# Rapamycin versus DMSO in control mouse EPP2 pancreatic cancer cells

Mouse EPP2 pancreatic cancer cells carrying inducible Cas9 and a control guide RNA were treated with 50 nM rapamycin or DMSO for 40 hours. Rapamycin is an allosteric inhibitor of mTORC1, the kinase complex that promotes protein synthesis, nutrient uptake and cell growth.

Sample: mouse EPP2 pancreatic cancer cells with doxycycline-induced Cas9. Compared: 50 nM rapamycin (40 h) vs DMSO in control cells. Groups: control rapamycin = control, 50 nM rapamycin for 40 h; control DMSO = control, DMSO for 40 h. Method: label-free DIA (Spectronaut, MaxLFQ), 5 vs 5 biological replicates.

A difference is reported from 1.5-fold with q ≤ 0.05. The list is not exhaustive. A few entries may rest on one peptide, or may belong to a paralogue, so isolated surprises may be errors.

Of 7593 proteins tested, 130 were higher and 53 lower in “control rapamycin” than in “control DMSO”.

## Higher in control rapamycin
Fbln2, Fibulin-2 [P37889] — 5.9x, 5/5 agree
Acta2, Actin, aortic smooth muscle [P62737] — 3.7x, 5/5 agree
Synpo, Synaptopodin [Q8CC35] — 3.6x, 5/5 agree
Prss37, Probable inactive serine protease 37 [Q9DAA4] — 3.5x, 4/4 agree
Rcn3, Reticulocalbin-3 [Q8BH97] — 3.2x, 5/5 agree
Ak5, Adenylate kinase isoenzyme 5 [Q920P5] — 3.1x, 5/5 agree
Ccdc9b, Coiled-coil domain-containing protein 9B [A3KGF9] — 3.1x, 5/5 agree
Ifi47, GTP-binding protein [Q61635] — 2.9x, 5/5 agree
Anxa8, Annexin A8 [O35640] — 2.9x, 5/5 agree
Ackr3, Atypical chemokine receptor 3 [P56485] — 2.8x, 5/5 agree
Fggy, FGGY carbohydrate kinase domain-containing protein [A2AJL3] — 2.6x, 5/5 agree
Dkk2, Dickkopf-related protein 2 [Q9QYZ8] — 2.6x, 5/5 agree
Kctd12, BTB/POZ domain-containing protein KCTD12 [Q6WVG3] — 2.6x, 5/5 agree
Tbc1d2, TBC1 domain family member 2A [B1AVH7] — 2.6x, 4/4 agree
Add2, Beta-adducin [Q9QYB8] — 2.5x, 5/5 agree
Cthrc1, Collagen triple helix repeat-containing protein 1 [Q9D1D6] — 2.5x, 5/5 agree
Plau, Urokinase-type plasminogen activator [P06869] — 2.4x, 5/5 agree
S1pr2, Sphingosine 1-phosphate receptor 2 [P52592] — 2.3x, 3/3 agree
Rdh10, Retinol dehydrogenase 10 [Q8VCH7] — 2.3x, 5/5 agree
Gxylt2, Glucoside xylosyltransferase 2 [Q810K9] — 2.3x, 5/5 agree
2200002D01Rik, RIKEN cDNA 2200002D01 gene [Q9D809] — 2.2x, 5/5 agree
Lgals7, Galectin-7 [O54974] — 2.2x, 5/5 agree
Col1a1, Collagen alpha-1(I) chain [P11087] — 2.2x, 5/5 agree
Fhl1, Four and a half LIM domains protein 1 [P97447] — 2.1x, 5/5 agree
Alcam, CD166 antigen [Q61490] — 2.1x, 5/5 agree
Dnaaf9, Dynein axonemal assembly factor 9 [Q7TT23] — 2.1x, 5/5 agree
Kdsr, 3-ketodihydrosphingosine reductase [Q6GV12] — 2.1x, 5/5 agree
Cgnl1, Cingulin-like protein 1 [Q6AW69] — 2.1x, 5/5 agree
Isg15, Ubiquitin-like protein ISG15 [Q64339] — 2.1x, 5/5 agree
Dynlt3, Dynein light chain Tctex-type 3 [P56387] — 2x, 5/5 agree
Ahnak2, AHNAK nucleoprotein 2 [A0A7N9VR94] — 2x, 5/5 agree
Ankh, Mineralization regulator ANKH [Q9JHZ2] — 2x, 5/5 agree
Flrt2, Leucine-rich repeat transmembrane protein FLRT2 [Q8BLU0] — 2x, 5/5 agree
Uggt2, UDP-glucose glycoprotein glucosyltransferase 2 [E9Q4X2] — 2x, 5/5 agree
Irgm1, Immunity-related GTPase family M protein 1 [Q60766] — 2x, 5/5 agree
Spp1, Osteopontin [P10923] — 2x, 5/5 agree
Egr3, Early growth response protein 3 [P43300] — 2x, 5/5 agree
Col18a1, Collagen alpha-1(XVIII) chain [P39061] — 1.9x, 5/5 agree
Col5a1, Collagen alpha-1(V) chain [O88207] — 1.9x, 5/5 agree
Ptms, Parathymosin [Q9D0J8] — 1.9x, 5/5 agree
Errfi1, ERBB receptor feedback inhibitor 1 [Q99JZ7] — 1.9x, 5/5 agree
Cavin2, Caveolae-associated protein 2 [Q63918] — 1.9x, 5/5 agree
Tpm4, Tropomyosin alpha-4 chain [Q6IRU2] — 1.9x, 4/5 agree
Lad1, Ladinin-1 [P57016] — 1.9x, 5/5 agree
Scarb2, Lysosome membrane protein 2 [O35114] — 1.9x, 5/5 agree
P3h4, Endoplasmic reticulum protein SC65 [Q8K2B0] — 1.9x, 5/5 agree
Arhgap6, Rho GTPase-activating protein 6 [O54834] — 1.9x, 5/5 agree
Nmes1, Normal mucosa of esophagus-specific gene 1 protein [Q810Q5] — 1.9x, 5/5 agree
Hexa, Beta-hexosaminidase subunit alpha [P29416] — 1.8x, 5/5 agree
Calu, Calumenin [O35887] — 1.8x, 5/5 agree
Hspa12b, Heat shock 70 kDa protein 12B [Q9CZJ2] — 1.8x, 5/5 agree
Cnn2, Calponin-2 [Q08093] — 1.8x, 5/5 agree
Fn1, Fibronectin [P11276] — 1.8x, 5/5 agree
Ltbp3, Latent-transforming growth factor beta-binding protein 3 [Q61810] — 1.8x, 5/5 agree
Uros, Uroporphyrinogen-III synthase [P51163] — 1.8x, 5/5 agree
Arel1, Apoptosis-resistant E3 ubiquitin protein ligase 1 [Q8CHG5] — 1.8x, 5/5 agree
Arg1, Arginase-1 [Q61176] — 1.8x, 5/5 agree
Anxa5, Annexin A5 [P48036] — 1.8x, 5/5 agree
Osbpl6, Oxysterol-binding protein-related protein 6 [Q8BXR9] — 1.8x, 5/5 agree
Fbxl20, F-box/LRR-repeat protein 20 [Q9CZV8] — 1.8x, 5/5 agree
Cnpy2, Protein canopy homolog 2 [Q9QXT0] — 1.7x, 5/5 agree
Ptgs2, Prostaglandin G/H synthase 2 [Q05769] — 1.7x, 5/5 agree
S100a11, Protein S100-A11 [P50543] — 1.7x, 5/5 agree
Hmga2, High mobility group protein HMGI-C [P52927] — 1.7x, 5/5 agree
Peg10, Retrotransposon-derived protein PEG10 [Q7TN75] — 1.7x, 5/5 agree
Pea15, Astrocytic phosphoprotein PEA-15 [Q62048] — 1.7x, 5/5 agree
Sh3bgrl3, SH3 domain-binding glutamic acid-rich-like protein 3 [Q91VW3] — 1.7x, 5/5 agree
Pakap, PALM2-AKAP2 fusion protein [O54931] — 1.7x, 5/5 agree
Tnfaip3, Tumor necrosis factor alpha-induced protein 3 [Q60769] — 1.7x, 5/5 agree
Gstz1, Maleylacetoacetate isomerase [Q9WVL0] — 1.7x, 5/5 agree
Sparc, SPARC [P07214] — 1.7x, 5/5 agree
Stk25, Serine/threonine-protein kinase 25 [Q9Z2W1] — 1.7x, 5/5 agree
Csrp2, Cysteine and glycine-rich protein 2 [P97314] — 1.7x, 5/5 agree
Abtb3, Ankyrin repeat- and BTB/POZ domain-containing protein 3 [Q6GQW0] — 1.7x, 5/5 agree
Aldh2, Aldehyde dehydrogenase, mitochondrial [P47738] — 1.7x, 5/5 agree
Tmcc3, Transmembrane and coiled-coil domain protein 3 [Q8R310] — 1.7x, 5/5 agree
Msrb3, Methionine-R-sulfoxide reductase B3, mitochondrial [Q8BU85] — 1.7x, 5/5 agree
Cavin4, Caveolae-associated protein 4 [A2AMM0] — 1.7x, 5/5 agree
Dbn1, Drebrin [Q9QXS6] — 1.7x, 5/5 agree
Sh3bp5, SH3 domain-binding protein 5 [Q9Z131] — 1.7x, 5/5 agree
Prss23, Serine protease 23 [Q9D6X6] — 1.7x, 5/5 agree
Fam114a1, Protein Noxp20 [Q9D281] — 1.7x, 5/5 agree
Aga, N(4)-(beta-N-acetylglucosaminyl)-L-asparaginase [Q64191] — 1.6x, 5/5 agree
Ogdhl, oxoglutarate dehydrogenase (succinyl-transferring) [B2RXT3] — 1.6x, 5/5 agree
Rcn2, Reticulocalbin-2 [Q8BP92] — 1.6x, 5/5 agree
Irs1, Insulin receptor substrate 1 [P35569] — 1.6x, 5/5 agree
Mid1, E3 ubiquitin-protein ligase Midline-1 [O70583] — 1.6x, 5/5 agree
Rasa1, RAS p21 protein activator 1 [E9PYG6] — 1.6x, 5/5 agree
Sfxn3, Sideroflexin-3 [Q91V61] — 1.6x, 5/5 agree
Cbx6, Chromobox protein homolog 6 [Q9DBY5] — 1.6x, 5/5 agree
Anxa3, Annexin A3 [O35639] — 1.6x, 5/5 agree
Rcn1, Reticulocalbin-1 [Q05186] — 1.6x, 5/5 agree
Pcdh19, Protocadherin-19 [Q80TF3] — 1.6x, 5/5 agree
Poglut3, Protein O-glucosyltransferase 3 [G5E897] — 1.6x, 5/5 agree
Osbpl2, Oxysterol-binding protein-related protein 2 [Q8BX94] — 1.6x, 5/5 agree
Lancl1, Glutathione S-transferase LANCL1 [O89112] — 1.6x, 5/5 agree
Cstb, Cystatin-B [Q62426] — 1.6x, 5/5 agree
Decr1, 2,4-dienoyl-CoA reductase [(3E)-enoyl-CoA-producing], mitochondrial [Q9CQ62] — 1.6x, 5/5 agree
Sdc4, Syndecan-4 [O35988] — 1.6x, 5/5 agree
Ncam1, Neural cell adhesion molecule 1 [P13595] — 1.6x, 5/5 agree
Tkfc, Triokinase/FMN cyclase [Q8VC30] — 1.6x, 5/5 agree
Atl3, Atlastin-3 [Q91YH5] — 1.6x, 5/5 agree
Capg, Macrophage-capping protein [P24452] — 1.6x, 5/5 agree
Pacs2, Phosphofurin acidic cluster sorting protein 2 [Q3V3Q7] — 1.6x, 5/5 agree
Gnpda2, Glucosamine-6-phosphate deaminase 2 [Q9CRC9] — 1.6x, 5/5 agree
Mtus1, Microtubule-associated tumor suppressor 1 homolog [Q5HZI1] — 1.6x, 5/5 agree
Bsdc1, BSD domain-containing protein 1 [Q80Y55] — 1.6x, 5/5 agree
Slc50a1, Sugar transporter SWEET1 [Q9CXK4] — 1.6x, 5/5 agree
Gramd4, GRAM domain-containing protein 4 [Q8CB44] — 1.6x, 5/5 agree
Thbs1, Thrombospondin-1 [P35441] — 1.5x, 5/5 agree
Pitpnc1, Cytoplasmic phosphatidylinositol transfer protein 1 [Q8K4R4] — 1.5x, 5/5 agree
Aida, Axin interactor, dorsalization-associated protein [Q8C4Q6] — 1.5x, 5/5 agree
Fut8, Alpha-(1,6)-fucosyltransferase [Q9WTS2] — 1.5x, 5/5 agree
Rin2, Ras and Rab interactor 2 [Q9D684] — 1.5x, 5/5 agree
Ap3m2, AP-3 complex subunit mu-2 [Q8R2R9] — 1.5x, 4/4 agree
Gpx1, Glutathione peroxidase 1 [P11352] — 1.5x, 5/5 agree
Zftraf1, Zinc finger TRAF-type-containing protein 1 [P0DW87] — 1.5x, 5/5 agree
Serf1, Small EDRK-rich factor 1 [O88892] — 1.5x, 5/5 agree
Eif4a2, Eukaryotic initiation factor 4A-II [P10630] — 1.5x, 5/5 agree
Plekhh2, Pleckstrin homology domain-containing family H member 2 [Q8C115] — 1.5x, 5/5 agree
Ppt1, Palmitoyl-protein thioesterase 1 [O88531] — 1.5x, 5/5 agree
Adgra2, Adhesion G protein-coupled receptor A2 [Q91ZV8] — 1.5x, 5/5 agree
Reep3, Receptor expression-enhancing protein 3 [Q99KK1] — 1.5x, 5/5 agree
Amdhd2, N-acetylglucosamine-6-phosphate deacetylase [Q8JZV7] — 1.5x, 5/5 agree
Arhgdib, Rho GDP-dissociation inhibitor 2 [Q61599] — 1.5x, 5/5 agree
Myh9, Myosin-9 [Q8VDD5] — 1.5x, 5/5 agree
Ctsd, Cathepsin D [P18242] — 1.5x, 5/5 agree
Ctsa, Lysosomal protective protein [P16675] — 1.5x, 5/5 agree
Phaf1, Phagosome assembly factor 1 [Q922R1] — 1.5x, 5/5 agree
Parp3, Protein mono-ADP-ribosyltransferase PARP3 [Q3ULW8] — 1.5x, 5/5 agree

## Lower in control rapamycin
H1-1, Histone H1.1 [P43275] — 2.2x, 5/5 agree
Bdh1, D-beta-hydroxybutyrate dehydrogenase, mitochondrial [Q80XN0] — 2.2x, 5/5 agree
Gls2, Glutaminase liver isoform, mitochondrial [Q571F8] — 2.1x, 5/5 agree
Slc16a3, Monocarboxylate transporter 4 [P57787] — 2.1x, 5/5 agree
Hmox1, Heme oxygenase 1 [P14901] — 2.1x, 5/5 agree
Atp1b1, Sodium/potassium-transporting ATPase subunit beta-1 [P14094] — 2.1x, 5/5 agree
Nudt15, Nucleotide triphosphate diphosphatase NUDT15 [Q8BG93] — 2x, 5/5 agree
Clcn5, H(+)/Cl(-) exchange transporter 5 [Q9WVD4] — 1.9x, 5/5 agree
Cfap418, Cilia- and flagella-associated protein 418 [Q3UJP5] — 1.9x, 5/5 agree
Gsta4, Glutathione S-transferase A4 [P24472] — 1.9x, 4/5 agree
Sord, Sorbitol dehydrogenase [Q64442] — 1.8x, 5/5 agree
Foxc1, Forkhead box protein C1 [Q61572] — 1.8x, 5/5 agree
Slc7a5, Large neutral amino acids transporter small subunit 1 [Q9Z127] — 1.8x, 5/5 agree
Pfkp, ATP-dependent 6-phosphofructokinase, platelet type [Q9WUA3] — 1.8x, 5/5 agree
Impdh1, Inosine-5'-monophosphate dehydrogenase 1 [P50096] — 1.8x, 5/5 agree
Acsl1, Long-chain-fatty-acid--CoA ligase 1 [P41216] — 1.8x, 5/5 agree
Hpdl, 4-hydroxyphenylpyruvate dioxygenase-like protein [Q8K248] — 1.8x, 5/5 agree
Ada, Adenosine deaminase [P03958] — 1.8x, 5/5 agree
Prr11, Proline-rich protein 11 [Q8BHE0] — 1.7x, 5/5 agree
Endog, Endonuclease G, mitochondrial [O08600] — 1.7x, 5/5 agree
Rpl22l1, Ribosomal protein eL22-like 1 [Q9D7S7] — 1.7x, 5/5 agree
P3h2, Prolyl 3-hydroxylase 2 [Q8CG71] — 1.7x, 5/5 agree
Mki67, Proliferation marker protein Ki-67 [E9PVX6] — 1.7x, 5/5 agree
Mthfd2, Bifunctional methylenetetrahydrofolate dehydrogenase/cyclohydrolase, mitochondrial [P18155] — 1.7x, 5/5 agree
Slc3a2, Amino acid transporter heavy chain SLC3A2 [P10852] — 1.7x, 5/5 agree
Uqcr10, Cytochrome b-c1 complex subunit 9 [Q8R1I1] — 1.6x, 5/5 agree
Cyc1, Cytochrome c1, heme protein, mitochondrial [Q9D0M3] — 1.6x, 5/5 agree
Adh7, All-trans-retinol dehydrogenase [NAD(+)] ADH7 [Q64437] — 1.6x, 5/5 agree
Cdca3, Cell division cycle-associated protein 3 [Q99M54] — 1.6x, 5/5 agree
Rcor2, REST corepressor 2 [Q8C796] — 1.6x, 5/5 agree
Hspa4l, Heat shock 70 kDa protein 4L [P48722] — 1.6x, 5/5 agree
Ska3, SKA complex subunit 3 [Q8C263] — 1.6x, 5/5 agree
Cpox, Oxygen-dependent coproporphyrinogen-III oxidase, mitochondrial [P36552] — 1.6x, 5/5 agree
Gfer, FAD-linked sulfhydryl oxidase ALR [P56213] — 1.6x, 5/5 agree
Recql4, ATP-dependent DNA helicase Q4 [Q75NR7] — 1.6x, 5/5 agree
Ank2, Ankyrin-2 [Q8C8R3] — 1.6x, 5/5 agree
Pmm1, Phosphomannomutase 1 [O35621] — 1.6x, 5/5 agree
Psph, Phosphoserine phosphatase [Q99LS3] — 1.6x, 5/5 agree
Ppm1g, Protein phosphatase 1G [Q61074] — 1.6x, 5/5 agree
Nol7, U3 small nucleolar RNA-associated protein NOL7 [Q9D7Z3] — 1.6x, 5/5 agree
Dhodh, Dihydroorotate dehydrogenase (quinone), mitochondrial [O35435] — 1.5x, 5/5 agree
Them6, Protein THEM6 [Q80ZW2] — 1.5x, 5/5 agree
Slc25a12, Electrogenic aspartate/glutamate antiporter SLC25A12, mitochondrial [Q8BH59] — 1.5x, 5/5 agree
Dna2, DNA replication ATP-dependent helicase/nuclease DNA2 [Q6ZQJ5] — 1.5x, 5/5 agree
Cblb, E3 ubiquitin-protein ligase CBL-B [Q3TTA7] — 1.5x, 5/5 agree
H3c1, Histone H3.1 [P68433] — 1.5x, 5/5 agree
Ifrd2, Interferon-related developmental regulator 2 [Q9D8U0] — 1.5x, 5/5 agree
Kif22, Kinesin-like protein KIF22 [Q3V300] — 1.5x, 5/5 agree
Ska1, SKA complex subunit 1 [Q9CPV1] — 1.5x, 5/5 agree
Glul, Glutamine synthetase [P15105] — 1.5x, 5/5 agree
Uqcrq, Cytochrome b-c1 complex subunit 8 [Q9CQ69] — 1.5x, 5/5 agree
Clk4, Dual specificity protein kinase CLK4 [O35493] — 1.5x, 5/5 agree
Usp45, Ubiquitin carboxyl-terminal hydrolase 45 [Q8K387] — 1.5x, 5/5 agree

The amino acid transporter subunits Slc7a5 and Slc3a2 and the folate enzyme Mthfd2 decrease, all genes whose expression is promoted by mTORC1 signalling. Mki67 and Cdca3 fall, consistent with slower proliferation. Fibulin-2, smooth-muscle actin and collagen I rise.